Title: Whole-cell proteome of the human SK-N-AS neuroblastoma line [1-535 of 8564]

SK-N-AS is a human neuroblastoma cell line with a largely substrate-adherent, mesenchymal-like character. Whole cells were lysed under denaturing conditions and digested, and the peptides were measured by label-free data-independent acquisition mass spectrometry. The line was one of several used to compare cellular protein levels with the repertoire of NEDD8-activated cullin–RING ubiquitin ligases.

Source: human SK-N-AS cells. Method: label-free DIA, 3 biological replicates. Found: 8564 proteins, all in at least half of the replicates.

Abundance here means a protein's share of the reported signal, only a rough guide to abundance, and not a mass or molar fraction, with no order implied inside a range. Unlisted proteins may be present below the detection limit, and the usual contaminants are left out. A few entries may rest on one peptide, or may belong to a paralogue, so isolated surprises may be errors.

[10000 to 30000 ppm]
Gene,Protein name
ACTG1,"Actin, cytoplasmic 2"
EEF1A1,Elongation factor 1-alpha 1
GAPDH,Glyceraldehyde-3-phosphate dehydrogenase
H2AC18,Histone H2A type 2-A
H4C1,Histone H4

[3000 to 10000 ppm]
Gene,Protein
ANXA2,Annexin A2
ANXA5,Annexin A5
ENO1,Alpha-enolase
H1-4,Histone H1.4
H2BC12/H2BC12L/H2BC5/…,Histone H2B type 1-K
H2BC20P/H2BC19P,Putative histone H2B type 2-C
H3-3A,Histone H3.3
HNRNPA1,Heterogeneous nuclear ribonucleoprotein A1
HNRNPA2B1,Heterogeneous nuclear ribonucleoproteins A2/B1
HSP90AA1,Heat shock protein HSP 90-alpha
HSP90AB1,Heat shock protein HSP 90-beta
HSP90B1,Endoplasmin
HSPA5,Endoplasmic reticulum chaperone BiP
HSPA8,Heat shock cognate 71 kDa protein
HSPE1,"10 kDa heat shock protein, mitochondrial"
KRT18,"Keratin, type I cytoskeletal 18"
LDHA,L-lactate dehydrogenase A chain
MIF,Macrophage migration inhibitory factor
NME2,Nucleoside diphosphate kinase B
PKM,Pyruvate kinase PKM
PPIA,Peptidyl-prolyl cis-trans isomerase A
RPS27A,Ubiquitin-ribosomal protein eS31 fusion protein
TUBA1B,Tubulin alpha-1B chain
TUBB,Tubulin beta chain
TUBB3,Tubulin beta-3 chain
TUBB4B,Tubulin beta-4B chain
VIM,Vimentin
YWHAZ,14-3-3 protein zeta/delta

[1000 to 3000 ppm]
Gene name,Description
ALDOA,Fructose-bisphosphate aldolase A
ANP32A,Acidic leucine-rich nuclear phosphoprotein 32 family member A
ASS1,Argininosuccinate synthase
ATP5F1A,"ATP synthase F(1) complex subunit alpha, mitochondrial"
ATP5F1B,"ATP synthase F(1) complex subunit beta, mitochondrial"
CALM1/CALM2/CALM3,Calmodulin-1
CALR,Calreticulin
CFL1,Cofilin-1
CLIC1,Chloride intracellular channel protein 1
CRACR2A,EF-hand calcium-binding domain-containing protein 4B
DDX39B,Spliceosome RNA helicase DDX39B
DHX9,ATP-dependent RNA helicase A
DPYSL5,Dihydropyrimidinase-related protein 5
EEF1A2,Elongation factor 1-alpha 2
EEF1D,Elongation factor 1-delta
EEF2,Elongation factor 2
EFTUD2,116 kDa U5 small nuclear ribonucleoprotein component
EIF4A1,Eukaryotic initiation factor 4A-I
EIF4A2,Eukaryotic initiation factor 4A-II
EIF5A,Eukaryotic translation initiation factor 5A-1
FLNA,Filamin-A
GCN1,Stalled ribosome sensor GCN1
GNAI3,Guanine nucleotide-binding protein G(i) subunit alpha-3
GSTO1,Glutathione S-transferase omega-1
GTF3C4,General transcription factor 3C polypeptide 4
H1-1,Histone H1.1
HMGB1,High mobility group protein B1
HNRNPC,Heterogeneous nuclear ribonucleoproteins C1/C2
HNRNPD,Heterogeneous nuclear ribonucleoprotein D0
HNRNPH1,Heterogeneous nuclear ribonucleoprotein H
HNRNPK,Heterogeneous nuclear ribonucleoprotein K
HNRNPU,Heterogeneous nuclear ribonucleoprotein U
HSPA1A/HSPA1B,Heat shock 70 kDa protein 1A
HSPA9,"Stress-70 protein, mitochondrial"
HSPB1,Heat shock protein beta-1
HSPD1,"60 kDa heat shock protein, mitochondrial"
ISOC1,Isochorismatase domain-containing protein 1
LDHB,L-lactate dehydrogenase B chain
LGALS1,Galectin-1
LMNA,Prelamin-A/C
MDH1,"Malate dehydrogenase, cytoplasmic"
MDH2,"Malate dehydrogenase, mitochondrial"
NCL,Nucleolin
NPM1,Nucleophosmin
P4HB,Protein disulfide-isomerase
PCBP2,Poly(rC)-binding protein 2
PDIA3,Protein disulfide-isomerase A3
PDIA4,Protein disulfide-isomerase A4
PDIA6,Protein disulfide-isomerase A6
PFN1,Profilin-1
PGAM1,Phosphoglycerate mutase 1
PGK1,Phosphoglycerate kinase 1
PHB1,Prohibitin 1
PPIB,Peptidyl-prolyl cis-trans isomerase B
PRDX1,Peroxiredoxin-1
PRDX5,"Peroxiredoxin-5, mitochondrial"
PRDX6,Peroxiredoxin-6
PTGES3,Prostaglandin E synthase 3
RAN,GTP-binding nuclear protein Ran
RB1,Retinoblastoma-associated protein
RDX,Radixin
RPL12,Large ribosomal subunit protein uL11
RPL17,Large ribosomal subunit protein uL22
RPL23,Large ribosomal subunit protein uL14
RPL27A,Large ribosomal subunit protein uL15
RPL4,Large ribosomal subunit protein uL4
RPL7A,Large ribosomal subunit protein eL8
RPL8,Large ribosomal subunit protein uL2
RPLP0,Large ribosomal subunit protein uL10
RPLP1,Large ribosomal subunit protein P1
RPLP2,Large ribosomal subunit protein P2
RPS10-NUDT3,RPS10-NUDT3 readthrough
RPS13,Small ribosomal subunit protein uS15
RPS14,Small ribosomal subunit protein uS11
RPS18,Small ribosomal subunit protein uS13
RPS19,Small ribosomal subunit protein eS19
RPS20,Small ribosomal subunit protein uS10
RPS3A,Small ribosomal subunit protein eS1
RPS4Y1,"Small ribosomal subunit protein eS4, Y isoform 1"
RPS9,Small ribosomal subunit protein uS4
RPSA,Small ribosomal subunit protein uS2
S100A10,Protein S100-A10
S100A4,Protein S100-A4
S100A6,Protein S100-A6
SLC25A6,ADP/ATP translocase 3
SOD1,Superoxide dismutase [Cu-Zn]
SPRY1,Protein sprouty homolog 1
SRSF3,Serine/arginine-rich splicing factor 3
SYNCRIP,Heterogeneous nuclear ribonucleoprotein Q
TAGLN2,Transgelin-2
TMSB10,Thymosin beta-10
TP53I3,Quinone oxidoreductase PIG3
TPI1,Triosephosphate isomerase
TPM3,Tropomyosin alpha-3 chain
TPM4,Tropomyosin alpha-4 chain
TRIM4,E3 ubiquitin-protein ligase TRIM4
TUBAL3,Tubulin alpha chain-like 3
TUBB6,Tubulin beta-6 chain
TXN,Thioredoxin
UBE2N,Ubiquitin-conjugating enzyme E2 N
VAPB,Vesicle-associated membrane protein-associated protein B/C
YBX1,Y-box-binding protein 1

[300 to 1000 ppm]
Symbol,Protein
ABCE1,ATP-binding cassette sub-family E member 1
ACLY,ATP-citrate synthase
ACTN1,Alpha-actinin-1
ACTN4,Alpha-actinin-4
ACTR3,Actin-related protein 3
ADH5,Alcohol dehydrogenase class-3
ADSS2,Adenylosuccinate synthetase isozyme 2
AHCY,Adenosylhomocysteinase
AHSA1,Activator of 90 kDa heat shock protein ATPase homolog 1
AIMP2,Aminoacyl tRNA synthase complex-interacting multifunctional protein 2
ALDH4A1,"Delta-1-pyrroline-5-carboxylate dehydrogenase, mitochondrial"
ALYREF,THO complex subunit 4
ANP32B,Acidic leucine-rich nuclear phosphoprotein 32 family member B
ANP32E,Acidic leucine-rich nuclear phosphoprotein 32 family member E
ANXA1,Annexin A1
APEX1,DNA repair nuclease/redox regulator APEX1
ARF1,ADP-ribosylation factor 1
ARFIP1,Arfaptin-1
ARHGDIA,Rho GDP-dissociation inhibitor 1
ATAD2,ATPase family AAA domain-containing protein 2
ATIC,Bifunctional purine biosynthesis protein ATIC
ATP1A1,Sodium/potassium-transporting ATPase subunit alpha-1
ATP2A2,Sarcoplasmic/endoplasmic reticulum calcium ATPase 2
AVL9,Late secretory pathway protein AVL9 homolog
BANF1,Barrier-to-autointegration factor
BBS9,Protein PTHB1
BLVRA,Biliverdin reductase A
BOLA2,BolA-like protein 2
BTF3,Transcription factor BTF3
BZW2,eIF5-mimic protein 1
C1QBP,"Complement component 1 Q subcomponent-binding protein, mitochondrial"
CALU,Calumenin
CAND1,Cullin-associated NEDD8-dissociated protein 1
CANX,Calnexin
CAP1,Adenylyl cyclase-associated protein 1
CAPZA1,F-actin-capping protein subunit alpha-1
CAPZA2,F-actin-capping protein subunit alpha-2
CAPZB,F-actin-capping protein subunit beta
CBX3,Chromobox protein homolog 3
CCT2,T-complex protein 1 subunit beta
CCT3,T-complex protein 1 subunit gamma
CCT4,T-complex protein 1 subunit delta
CCT7,T-complex protein 1 subunit eta
CCT8,T-complex protein 1 subunit theta
CDC37,Hsp90 co-chaperone Cdc37
CDC42,Cell division control protein 42 homolog
CIRBP,Cold-inducible RNA-binding protein
CLTA,Clathrin light chain A
CLTC,Clathrin heavy chain 1
CNDP2,Cytosolic non-specific dipeptidase
CNTRL,Centriolin
CRIP2,Cysteine-rich protein 2
CSE1L,Exportin-2
CTNNA1,Catenin alpha-1
CTSD,Cathepsin D
CYB5B,Cytochrome b5 type B
CYCS,Cytochrome c
DARS1,"Aspartate--tRNA ligase, cytoplasmic"
DBN1,Drebrin
DDT,D-dopachrome decarboxylase
DDX17,Probable ATP-dependent RNA helicase DDX17
DDX21,Nucleolar RNA helicase 2
DDX3X,ATP-dependent RNA helicase DDX3X
DDX5,Probable ATP-dependent RNA helicase DDX5
DDX50,ATP-dependent RNA helicase DDX50
DMTN,Dematin
DNAJA1,DnaJ homolog subfamily A member 1
DNMT1,DNA (cytosine-5)-methyltransferase 1
DPYSL2,Dihydropyrimidinase-related protein 2
DPYSL3,Dihydropyrimidinase-related protein 3
DUT,"Deoxyuridine 5'-triphosphate nucleotidohydrolase, mitochondrial"
DYNC1H1,Cytoplasmic dynein 1 heavy chain 1
DYNLL1,"Dynein light chain 1, cytoplasmic"
EEF1B2,Elongation factor 1-beta
EEF1G,Elongation factor 1-gamma
EIF1,Eukaryotic translation initiation factor 1
EIF2S1,Eukaryotic translation initiation factor 2 subunit 1
EIF2S3,Eukaryotic translation initiation factor 2 subunit 3
EIF3A,Eukaryotic translation initiation factor 3 subunit A
EIF3B,Eukaryotic translation initiation factor 3 subunit B
EIF3C,Eukaryotic translation initiation factor 3 subunit C
EIF3E,Eukaryotic translation initiation factor 3 subunit E
EIF3F,Eukaryotic translation initiation factor 3 subunit F
EIF3G,Eukaryotic translation initiation factor 3 subunit G
EIF4B,Eukaryotic translation initiation factor 4B
EIF4G1,Eukaryotic translation initiation factor 4 gamma 1
EIF4H,Eukaryotic translation initiation factor 4H
ELOB,Elongin-B
ERP29,Endoplasmic reticulum resident protein 29
ETF1,Eukaryotic peptide chain release factor subunit 1
ETFA,"Electron transfer flavoprotein subunit alpha, mitochondrial"
ETFB,Electron transfer flavoprotein subunit beta
FASN,Fatty acid synthase
FEN1,Flap endonuclease 1
FKBP1A,Peptidyl-prolyl cis-trans isomerase FKBP1A
FKBP4,Peptidyl-prolyl cis-trans isomerase FKBP4
FLNB,Filamin-B
FSCN1,Fascin
FSHR,Follicle-stimulating hormone receptor
FUBP1,Far upstream element-binding protein 1
FUBP3,Far upstream element-binding protein 3
FUS,RNA-binding protein FUS
G3BP1,Ras GTPase-activating protein-binding protein 1
G3BP2,Ras GTPase-activating protein-binding protein 2
G6PD,Glucose-6-phosphate 1-dehydrogenase
GANAB,Neutral alpha-glucosidase AB
GARS1,Glycine--tRNA ligase
GART,Trifunctional purine biosynthetic protein adenosine-3
GDI2,Rab GDP dissociation inhibitor beta
GET3,ATPase GET3
GLO1,Lactoylglutathione lyase
GOLM1,Golgi membrane protein 1
GOT2,"Aspartate aminotransferase, mitochondrial"
GPI,Glucose-6-phosphate isomerase
GSPT1,Eukaryotic peptide chain release factor GTP-binding subunit ERF3A
GSTP1,Glutathione S-transferase P
H1-5,Histone H1.5
H2AC21,Histone H2A type 2-B
H2AZ1/H2AZ2,Histone H2A.Z
H3-7,Histone H3-7
HADHB,"Trifunctional enzyme subunit beta, mitochondrial"
HAS1,Hyaluronan synthase 1
hCG_1984214,"HCG1984214, isoform CRA_a"
HDGF,Hepatoma-derived growth factor
HDGFL2,Hepatoma-derived growth factor-related protein 2
HINT1,Adenosine 5'-monophosphoramidase HINT1
HK1,Hexokinase-1
HM13,Signal peptide peptidase
HMGA1,High mobility group protein HMG-I/HMG-Y
HMGB2,High mobility group protein B2
HNRNPA0,Heterogeneous nuclear ribonucleoprotein A0
HNRNPA3,Heterogeneous nuclear ribonucleoprotein A3
HNRNPAB,Heterogeneous nuclear ribonucleoprotein A/B
HNRNPDL,Heterogeneous nuclear ribonucleoprotein D-like
HNRNPF,Heterogeneous nuclear ribonucleoprotein F
HNRNPH3,Heterogeneous nuclear ribonucleoprotein H3
HNRNPL,Heterogeneous nuclear ribonucleoprotein L
HNRNPM,Heterogeneous nuclear ribonucleoprotein M
HNRNPR,Heterogeneous nuclear ribonucleoprotein R
HNRNPUL2,Heterogeneous nuclear ribonucleoprotein U-like protein 2
HPCAL1,Hippocalcin-like protein 1
HSD17B10,3-hydroxyacyl-CoA dehydrogenase type-2
HSPA4,Heat shock 70 kDa protein 4
HSPH1,Heat shock protein 105 kDa
HYOU1,Hypoxia up-regulated protein 1
IDH1,Isocitrate dehydrogenase [NADP] cytoplasmic
IGF2BP3,Insulin-like growth factor 2 mRNA-binding protein 3
ILF2,Interleukin enhancer-binding factor 2
ILF3,Interleukin enhancer-binding factor 3
IMPDH2,Inosine-5'-monophosphate dehydrogenase 2
IPO5,Importin-5
IPO7,Importin-7
ITGA2,Integrin alpha-2
ITGB1,Integrin beta-1
JPT1,Jupiter microtubule associated homolog 1
JPT2,Jupiter microtubule associated homolog 2
KHDRBS1,"KH domain-containing, RNA-binding, signal transduction-associated protein 1"
KHSRP,Far upstream element-binding protein 2
KIF5B,Kinesin-1 heavy chain
KPNA2,Importin subunit alpha-1
KPNB1,Importin subunit beta-1
KTN1,Kinectin
LAP3,Cytosol aminopeptidase
LCLAT1,Lysocardiolipin acyltransferase 1
LMAN2,Vesicular integral-membrane protein VIP36
LMNB1,Lamin-B1
LMNB2,Lamin-B2
LRPPRC,"Leucine-rich PPR motif-containing protein, mitochondrial"
LRRC59,Leucine-rich repeat-containing protein 59
LSS,Lanosterol synthase
MACROH2A1,Core histone macro-H2A.1
MARCKS,Myristoylated alanine-rich C-kinase substrate
MAT2A,S-adenosylmethionine synthase isoform type-2
MATR3,Matrin-3
MTPN,Myotrophin
MYH9,Myosin-9
MYL6,Myosin light polypeptide 6
NACA,"Nascent polypeptide-associated complex subunit alpha, muscle-specific form"
NAMPT,Nicotinamide phosphoribosyltransferase
NAP1L1,Nucleosome assembly protein 1-like 1
NAP1L4,Nucleosome assembly protein 1-like 4
NARS1,"Asparagine--tRNA ligase, cytoplasmic"
NASP,Nuclear autoantigenic sperm protein
NIBAN2,Protein Niban 2
NID1,Nidogen-1
NME1,Nucleoside diphosphate kinase A
NMT1,Glycylpeptide N-tetradecanoyltransferase 1
NONO,Non-POU domain-containing octamer-binding protein
NPEPPS,Puromycin-sensitive aminopeptidase
NUDC,Nuclear migration protein nudC
NUDT5,ADP-sugar pyrophosphatase
PA2G4,Proliferation-associated protein 2G4
PABPC1,Polyadenylate-binding protein 1
PAICS,Bifunctional phosphoribosylaminoimidazole carboxylase/phosphoribosylaminoimidazole succinocarboxamide synthetase
PARK7,Parkinson disease protein 7
PCBP1,Poly(rC)-binding protein 1
PCNA,Proliferating cell nuclear antigen
PCYOX1,Prenylcysteine oxidase 1
PDAP1,28 kDa heat- and acid-stable phosphoprotein
PEBP1,Phosphatidylethanolamine-binding protein 1
PEDS1-UBE2V1,HCG2044781
PEPD,Xaa-Pro dipeptidase
PFKP,"ATP-dependent 6-phosphofructokinase, platelet type"
PFN2,Profilin-2
PGAM5,"Serine/threonine-protein phosphatase PGAM5, mitochondrial"
PGD,"6-phosphogluconate dehydrogenase, decarboxylating"
PGLS,6-phosphogluconolactonase
PGRMC1,Membrane-associated progesterone receptor component 1
PGRMC2,Membrane-associated progesterone receptor component 2
PHB2,Prohibitin-2
PLEC,Plectin
PLIN3,Perilipin-3
PPA1,Inorganic pyrophosphatase
PPIF,"Peptidyl-prolyl cis-trans isomerase F, mitochondrial"
PPP1CA,Serine/threonine-protein phosphatase PP1-alpha catalytic subunit
PPP2CB,Serine/threonine-protein phosphatase 2A catalytic subunit beta isoform
PPP2R1A,Serine/threonine-protein phosphatase 2A 65 kDa regulatory subunit A alpha isoform
PRDX2,Peroxiredoxin-2
PRDX3,"Thioredoxin-dependent peroxide reductase, mitochondrial"
PRDX4,Peroxiredoxin-4
PRKCSH,Glucosidase 2 subunit beta
PRKDC,DNA-dependent protein kinase catalytic subunit
PRMT1,Protein arginine N-methyltransferase 1
PRMT7,Protein arginine N-methyltransferase 7
PRPH,Peripherin
PSMA3,Proteasome subunit alpha type-3
PSMA4,Proteasome subunit alpha type-4
PSMA5,Proteasome subunit alpha type-5
PSMA6,Proteasome subunit alpha type-6
PSMA7,Proteasome subunit alpha type-7
PSMB1,Proteasome subunit beta type-1
PSMB6,Proteasome subunit beta type-6
PSMC1,26S proteasome regulatory subunit 4
PSMC2,26S proteasome regulatory subunit 7
PSMC5,26S proteasome regulatory subunit 8
PSMD11,26S proteasome non-ATPase regulatory subunit 11
PSMD13,26S proteasome non-ATPase regulatory subunit 13
PSMD6,26S proteasome non-ATPase regulatory subunit 6
PSMD7,26S proteasome non-ATPase regulatory subunit 7
PSME1,Proteasome activator complex subunit 1
PSME2,Proteasome activator complex subunit 2
PTBP1,Polypyrimidine tract-binding protein 1
PTMA,Prothymosin alpha
RAB11B,Ras-related protein Rab-11B
RAB5C,Ras-related protein Rab-5C
RAB7A,Ras-related protein Rab-7a
RACK1,Small ribosomal subunit protein RACK1
RANBP1,Ran-specific GTPase-activating protein
RANGAP1,Ran GTPase-activating protein 1
RAP1B,Ras-related protein Rap-1b
RARS1,"Arginine--tRNA ligase, cytoplasmic"
RBBP7,Histone-binding protein RBBP7
RBM25,RNA-binding protein 25
RBMX,"RNA-binding motif protein, X chromosome"
RCC1,Regulator of chromosome condensation
RCC2,Protein RCC2
RHOC,Rho-related GTP-binding protein RhoC
RPL10,Large ribosomal subunit protein uL16
RPL10A,Large ribosomal subunit protein uL1
RPL11,Large ribosomal subunit protein uL5
RPL13,Large ribosomal subunit protein eL13
RPL13A,Large ribosomal subunit protein uL13
RPL14,Large ribosomal subunit protein eL14
RPL15,Large ribosomal subunit protein eL15
RPL18,Large ribosomal subunit protein eL18
RPL18A,Large ribosomal subunit protein eL20
RPL19,Large ribosomal subunit protein eL19
RPL21,Large ribosomal subunit protein eL21
RPL22,Large ribosomal subunit protein eL22
RPL23A,Large ribosomal subunit protein uL23
RPL24,Large ribosomal subunit protein eL24
RPL26,Large ribosomal subunit protein uL24
RPL27,Large ribosomal subunit protein eL27
RPL28,Large ribosomal subunit protein eL28
RPL29,Large ribosomal subunit protein eL29
RPL3,Large ribosomal subunit protein uL3
RPL30,Large ribosomal subunit protein eL30
RPL31,Large ribosomal subunit protein eL31
RPL35,Large ribosomal subunit protein uL29
RPL35A,Large ribosomal subunit protein eL33
RPL38,Large ribosomal subunit protein eL38
RPL5,Large ribosomal subunit protein uL18
RPL6,Large ribosomal subunit protein eL6
RPL7,Large ribosomal subunit protein uL30
RPL9,Large ribosomal subunit protein uL6
RPN1,Dolichyl-diphosphooligosaccharide--protein glycosyltransferase subunit 1
RPS10,Small ribosomal subunit protein eS10
RPS11,Small ribosomal subunit protein uS17
RPS12,Small ribosomal subunit protein eS12
RPS15A,Small ribosomal subunit protein uS8
RPS16,Small ribosomal subunit protein uS9
RPS17,Small ribosomal subunit protein eS17
RPS2,Small ribosomal subunit protein uS5
RPS21,Small ribosomal subunit protein eS21
RPS23,Small ribosomal subunit protein uS12
RPS24,Small ribosomal subunit protein eS24
RPS25,Small ribosomal subunit protein eS25
RPS27,Small ribosomal subunit protein eS27
RPS28,Small ribosomal subunit protein eS28
RPS3,Small ribosomal subunit protein uS3
RPS4X,"Small ribosomal subunit protein eS4, X isoform"
RPS5,Small ribosomal subunit protein uS7
RPS6,Small ribosomal subunit protein eS6
RPS7,Small ribosomal subunit protein eS7
RPS8,Small ribosomal subunit protein eS8
RRP12,RRP12-like protein
RTN4,Reticulon-4
RTRAF,"RNA transcription, translation and transport factor protein"
RUVBL1,RuvB-like 1
RUVBL2,RuvB-like 2
S100A11,Protein S100-A11
SCAMP3,Secretory carrier-associated membrane protein 3
SEC23A,Protein transport protein Sec23A
SEPTIN2,Septin-2
SEPTIN7,Septin-7
SEPTIN9,Septin-9
SERBP1,SERPINE1 mRNA-binding protein 1
SERPINH1,Serpin H1
SET,Protein SET
SF3B2,Splicing factor 3B subunit 2
SFPQ,"Splicing factor, proline- and glutamine-rich"
SFXN1,Sideroflexin-1
SH3BGRL3,SH3 domain-binding glutamic acid-rich-like protein 3
SKP1,S-phase kinase-associated protein 1
SLC25A3,Solute carrier family 25 member 3
SLC25A5,ADP/ATP translocase 2
SLIRP,"SRA stem-loop-interacting RNA-binding protein, mitochondrial"
SMC1A,Structural maintenance of chromosomes protein 1A
SND1,Staphylococcal nuclease domain-containing protein 1
SNRPA,U1 small nuclear ribonucleoprotein A
SNRPA1,U2 small nuclear ribonucleoprotein A'
SNRPD2,Small nuclear ribonucleoprotein Sm D2
SNRPG,Small nuclear ribonucleoprotein G
SNU13,Ribonucloprotein
SPTAN1,"Spectrin alpha chain, non-erythrocytic 1"
SPTBN1,"Spectrin beta chain, non-erythrocytic 1"
SRM,Spermidine synthase
SRP9,Signal recognition particle 9 kDa protein
SRSF1,Serine/arginine-rich splicing factor 1
SRSF11,Serine/arginine-rich splicing factor 11
SRSF2,Serine/arginine-rich splicing factor 2
SRSF6,Serine/arginine-rich splicing factor 6
SRSF7,Serine/arginine-rich splicing factor 7
SSB,Lupus La protein
SSBP1,"Single-stranded DNA-binding protein, mitochondrial"
SSR1,Translocon-associated protein subunit alpha
SSR4,Translocon-associated protein subunit delta
SSRP1,FACT complex subunit SSRP1
STIP1,Stress-induced-phosphoprotein 1
STMN1,Stathmin
STOML2,"Stomatin-like protein 2, mitochondrial"
SUMO1,Small ubiquitin-related modifier 1
SUMO3,Small ubiquitin-related modifier 3
SUPT16H,FACT complex subunit SPT16
TAF15,TATA-binding protein-associated factor 2N
TBCA,Tubulin-specific chaperone A
TBCB,Tubulin-folding cofactor B
TFRC,Transferrin receptor protein 1
THRAP3,Thyroid hormone receptor-associated protein 3
TIPRL,TIP41-like protein
TKT,Transketolase
TLN1,Talin-1
TMEM33,Transmembrane protein 33
TMPO,"Lamina-associated polypeptide 2, isoforms beta/gamma"
TMX1,Thioredoxin-related transmembrane protein 1
TNPO1,Transportin-1
TNS1,Tensin-1
TOP1,DNA topoisomerase 1
TPD52L2,Tumor protein D54
TPM1,Tropomyosin alpha-1 chain
TPT1,Translationally-controlled tumor protein
TRA2B,Transformer-2 protein homolog beta
TRIM28,Transcription intermediary factor 1-beta
TUBA3C/TUBA3D,Tubulin alpha-3C chain
TUFM,"Elongation factor Tu, mitochondrial"
TXNDC12,Thioredoxin domain-containing protein 12
TXNDC17,Thioredoxin domain-containing protein 17
TXNDC5,Thioredoxin domain-containing protein 5
TXNL1,Thioredoxin-like protein 1
U2AF2,Splicing factor U2AF 65 kDa subunit
UBE2I,SUMO-conjugating enzyme UBC9
UBE2L3,Ubiquitin-conjugating enzyme E2 L3
UBE2M,NEDD8-conjugating enzyme Ubc12
USP5,Ubiquitin carboxyl-terminal hydrolase 5
VAPA,Vesicle-associated membrane protein-associated protein A
VAT1,Synaptic vesicle membrane protein VAT-1 homolog
VCL,Vinculin
VCP,Transitional endoplasmic reticulum ATPase
VDAC1,Non-selective voltage-gated ion channel VDAC1
VDAC2,Non-selective voltage-gated ion channel VDAC2
XRCC5,X-ray repair cross-complementing protein 5
XRCC6,X-ray repair cross-complementing protein 6
YARS1,"Tyrosine--tRNA ligase, cytoplasmic"
YBX3,Y-box-binding protein 3
YWHAB,14-3-3 protein beta/alpha
YWHAE,14-3-3 protein epsilon
YWHAG,14-3-3 protein gamma
YWHAQ,14-3-3 protein theta
ZNF140,Zinc finger protein 140
ZYX,Zyxin

Neuronal beta-III tubulin and vimentin rank high next to actin, histones and glycolytic enzymes. ER chaperones such as BiP, endoplasmin, PDIA3 and cyclophilin B are also prominent.